fabF 3-oxoacyl-[acyl-carrier-protein] synthase 2 in Staphylococcus aureus [A0A0H2XJF4]

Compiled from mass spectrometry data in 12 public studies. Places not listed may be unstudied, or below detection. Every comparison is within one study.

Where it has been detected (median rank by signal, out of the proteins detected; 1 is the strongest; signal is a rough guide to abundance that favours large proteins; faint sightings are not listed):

  cultured cells | #230 of 1300 (11 studies, middle half 160 to 270)

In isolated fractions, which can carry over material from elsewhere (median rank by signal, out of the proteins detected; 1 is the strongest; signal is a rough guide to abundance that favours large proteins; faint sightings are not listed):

  cultured cells, culture medium | #260 of 1400 (1 study)

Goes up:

  culture supernatant (secretome) of methicillin-resistant Staphylococcus aureus MRSA-1369 grown in chemically defined medium | SS1045B (0.5 uM, 18 h) vs DMSO vehicle | 1.4x (n=3)

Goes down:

  Staphylococcus aureus JE2 (MRSA) cultures grown on agar | growth in milk vs growth on BHI | 2.1x (n=5)
  Staphylococcus aureus JE2 (MRSA) cultures grown on agar | growth in milk vs growth on bovine serum | 1.8x (n=5)